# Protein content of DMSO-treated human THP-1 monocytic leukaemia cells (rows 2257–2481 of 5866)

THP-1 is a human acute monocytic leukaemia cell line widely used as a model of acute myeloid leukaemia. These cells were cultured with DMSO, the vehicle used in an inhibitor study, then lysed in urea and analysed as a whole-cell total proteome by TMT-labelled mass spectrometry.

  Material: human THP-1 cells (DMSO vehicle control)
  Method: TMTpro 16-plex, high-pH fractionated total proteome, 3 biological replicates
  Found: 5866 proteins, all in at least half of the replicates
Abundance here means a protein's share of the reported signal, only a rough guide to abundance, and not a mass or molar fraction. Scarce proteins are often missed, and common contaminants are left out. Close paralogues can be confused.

Rank	Gene name	Protein id	Amount (ppm)
2257	DCUN1D5	Q9BTE7	110
2258	SNX3	O60493	110
2259	PCF11	O94913	110
2260	CARHSP1	Q9Y2V2	110
2261	TXNL4A	P83876	110
2262	SCRN3	Q0VDG4	110
2263	RARS2	Q5T160	110
2264	MOV10	Q9HCE1	110
2265	MFN2	O95140	110
2266	ATP5F1D	P30049	110
2267	EIF4A2	Q14240	110
2268	TERF2IP	Q9NYB0	110
2269	APPL1	Q9UKG1	110
2270	MKLN1	Q9UL63	110
2271	EDF1	O60869	110
2272	RDH13	Q8NBN7	110
2273	TAOK1	Q7L7X3	110
2274	SNX9	Q9Y5X1	110
2275	ERCC2	P18074	110
2276	OGA	O60502	110
2277	MOGS	Q13724	110
2278	WTAP	Q15007	110
2279	OSTF1	Q92882	110
2280	POLR1C	O15160	110
2281	CYP51A1	Q16850	110
2282	HMGN5	P82970	110
2283	PSMB3	P49720	110
2284	VAT1	Q99536	110
2285	UBFD1	O14562	110
2286	AAAS	Q9NRG9	110
2287	RPL31	P62899	110
2288	MRPL24	Q96A35	110
2289	DENND4B	O75064	110
2290	BAG4	O95429	110
2291	MESD	Q14696	110
2292	SPCS3	P61009	110
2293	DNAJC10	Q8IXB1	110
2294	MGST3	O14880	110
2295	RRS1	Q15050	110
2296	PPIL3	Q9H2H8	110
2297	SPR	P35270	110
2298	METTL13	Q8N6R0	110
2299	ESCO2	Q56NI9	110
2300	MAK16	Q9BXY0	110
2301	CNOT2	Q9NZN8	110
2302	MTMR14	Q8NCE2	110
2303	PHF6	Q8IWS0	110
2304	NAA25	Q14CX7	110
2305	PWP1	Q13610	110
2306	TFB2M	Q9H5Q4	110
2307	GABPA	Q06546	110
2308	TXNDC17	Q9BRA2	110
2309	PURB	Q96QR8	110
2310	ATG16L1	Q676U5	110
2311	ILVBL	A1L0T0	110
2312	EML4	Q9HC35	110
2313	AGT	P01019	110
2314	AKAP9	Q99996	110
2315	TANGO6	Q9C0B7	110
2316	AFG2B	Q9BVQ7	110
2317	PHKB	Q93100	110
2318	PRPS2	P11908	110
2319	MRPS30	Q9NP92	110
2320	TBL2	Q9Y4P3	110
2321	PSMD5	Q16401	110
2322	RFC3	P40938	110
2323	RBPJ	Q06330	110
2324	MAP2K4	P45985	110
2325	ODF2	Q5BJF6	110
2326	CNOT3	O75175	110
2327	OTULINL	Q9NUU6	110
2328	TPD52	P55327	110
2329	EED	O75530	110
2330	PRPF38A	Q8NAV1	110
2331	MOSPD2	Q8NHP6	110
2332	MRPS5	P82675	110
2333	MAPRE2	Q15555	110
2334	PDE12	Q6L8Q7	110
2335	GTF2F2	P13984	110
2336	GTSF1	Q8WW33	110
2337	PARP14	Q460N5	110
2338	CSNK2A1	P68400	110
2339	LARS2	Q15031	110
2340	PYCR2	Q96C36	110
2341	LSS	P48449	110
2342	SFXN3	Q9BWM7	110
2343	HOOK3	Q86VS8	110
2344	PPIF	P30405	110
2345	FAM114A2	Q9NRY5	110
2346	HDHD2	Q9H0R4	110
2347	AHCYL1	O43865	110
2348	LCP2	Q13094	110
2349	ZPR1	O75312	110
2350	PSAP	P07602	110
2351	PHF10	Q8WUB8	110
2352	PPM1A	P35813	110
2353	PLA2G4A	P47712	110
2354	ARFGAP3	Q9NP61	110
2355	NSD2	O96028	100
2356	PTRHD1	Q6GMV3	100
2357	TUT1	Q9H6E5	100
2358	CPOX	P36551	100
2359	KCTD12	Q96CX2	100
2360	GMPPA	Q96IJ6	100
2361	MVD	P53602	100
2362	EHMT1	Q9H9B1	100
2363	ACY1	Q03154	100
2364	MPP1	Q00013	100
2365	STRBP	Q96SI9	100
2366	SDSL	Q96GA7	100
2367	ORC2	Q13416	100
2368	LRCH4	O75427	100
2369	SFSWAP	Q12872	100
2370	RBM39	Q14498	100
2371	CENPV	Q7Z7K6	100
2372	TRPV2	Q9Y5S1	100
2373	PSMD10	O75832	100
2374	DDX41	Q9UJV9	100
2375	CC2D1B	Q5T0F9	100
2376	VAC14	Q08AM6	100
2377	YARS2	Q9Y2Z4	100
2378	RPTOR	Q8N122	100
2379	PPIL2	Q13356	100
2380	SMNDC1	O75940	100
2381	ZNF451	Q9Y4E5	100
2382	PHLPP1	O60346	100
2383	UBE2E1	P51965	100
2384	MGMT	P16455	100
2385	ALG5	Q9Y673	100
2386	ISY1	Q9ULR0	100
2387	LZIC	Q8WZA0	100
2388	PAK1	Q13153	100
2389	MYO1G	B0I1T2	100
2390	PPP1R8	Q12972	100
2391	ZRANB2	O95218	100
2392	PPP3R1	P63098	100
2393	PBXIP1	Q96AQ6	100
2394	MRPL28	Q13084	100
2395	RPL26	P61254	100
2396	CASP8	Q14790	100
2397	OTUD4	Q01804	100
2398	COPS7A	Q9UBW8	100
2399	PPFIA1	Q13136	100
2400	STX7	O15400	100
2401	MAFG	O15525	100
2402	LSM12	Q3MHD2	100
2403	GALM	Q96C23	100
2404	NIFK	Q9BYG3	100
2405	APLP2	Q06481	100
2406	TONSL	Q96HA7	100
2407	HDDC2	Q7Z4H3	100
2408	SNRPC	P09234	100
2409	ZNF592	Q92610	100
2410	NDC1	Q9BTX1	100
2411	PAXBP1	Q9Y5B6	100
2412	CHMP5	Q9NZZ3	100
2413	CPD	O75976	100
2414	SLC2A1	P11166	100
2415	MARK2	Q7KZI7	100
2416	NUCKS1	Q9H1E3	100
2417	WDR70	Q9NW82	100
2418	GPATCH4	Q5T3I0	100
2419	POLR1E	Q9GZS1	100
2420	F11R	Q9Y624	100
2421	RBM6	P78332	100
2422	ARID2	Q68CP9	100
2423	TRAPPC12	Q8WVT3	100
2424	NOL8	Q76FK4	100
2425	INTS7	Q9NVH2	100
2426	LAMTOR1	Q6IAA8	100
2427	FMR1	Q06787	100
2428	NCOA2	Q15596	100
2429	NFATC2IP	Q8NCF5	100
2430	SIPA1	Q96FS4	99
2431	BCL2L13	Q9BXK5	99
2432	YTHDF2	Q9Y5A9	99
2433	POLR1F	Q3B726	99
2434	FAM98A	Q8NCA5	99
2435	NRAS	P01111	99
2436	PHAX	Q9H814	99
2437	UBXN7	O94888	99
2438	NMNAT1	Q9HAN9	99
2439	ATAD5	Q96QE3	99
2440	TRABD	Q9H4I3	99
2441	PSME3IP1	Q9GZU8	99
2442	SPDL1	Q96EA4	99
2443	ATRX	P46100	99
2444	SLC25A13	Q9UJS0	99
2445	NEDD4	P46934	99
2446	UFD1	Q92890	99
2447	CALM3	P0DP25	99
2448	EPHX1	P07099	99
2449	ACAA1	P09110	99
2450	CKB	P12277	99
2451	TLE4	Q04727	99
2452	EPN1	Q9Y6I3	99
2453	GAR1	Q9NY12	99
2454	PRPSAP1	Q14558	98
2455	BASP1	P80723	98
2456	NAT1	P18440	98
2457	NFYC	Q13952	98
2458	UHRF2	Q96PU4	98
2459	CLNS1A	P54105	98
2460	COA3	Q9Y2R0	98
2461	SYAP1	Q96A49	98
2462	NSD3	Q9BZ95	98
2463	UBA7	P41226	98
2464	AK6	Q9Y3D8	98
2465	SOD2	P04179	98
2466	THOC6	Q86W42	98
2467	PEX14	O75381	98
2468	ASPSCR1	Q9BZE9	98
2469	STAT2	P52630	98
2470	VPS50	Q96JG6	98
2471	C9orf78	Q9NZ63	97
2472	DUS3L	Q96G46	97
2473	CSRP1	P21291	97
2474	INTS11	Q5TA45	97
2475	CRIP1	P50238	97
2476	PLPBP	O94903	97
2477	DCAF13	Q9NV06	97
2478	UBR1	Q8IWV7	97
2479	VPS18	Q9P253	97
2480	NIBAN2	Q96TA1	97
2481	FAM98B	Q52LJ0	97